== mad2 – Mitotic spindle assembly checkpoint protein MAD2A, Drosophila melanogaster [Q9VRQ2] ==

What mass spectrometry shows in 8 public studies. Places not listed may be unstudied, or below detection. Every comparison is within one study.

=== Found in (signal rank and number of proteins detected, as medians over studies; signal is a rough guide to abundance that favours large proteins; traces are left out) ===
- S2R+ cells: rank 1300 of 4200 (1 study)
- S2 cells: rank 870 of 1400 (1 study)
- S2 cells (Drosophila melanogaster with Cricket paralysis virus): rank 890 of 1400 (1 study)
- embryo: rank 1100 of 1600 (1 study)
- testis: rank 3300 of 5700 (1 study)
- prepupa: rank 4700 of 6900 (1 study)

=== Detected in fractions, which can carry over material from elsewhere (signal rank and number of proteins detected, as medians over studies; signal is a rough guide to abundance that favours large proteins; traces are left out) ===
- Kc167 cells, nucleus: rank 210 of 3600 (1 study)
- embryo, nucleus: rank 330 of 3600 (1 study)
- S2 cells, lipid droplets: rank 1100 of 4100 (1 study)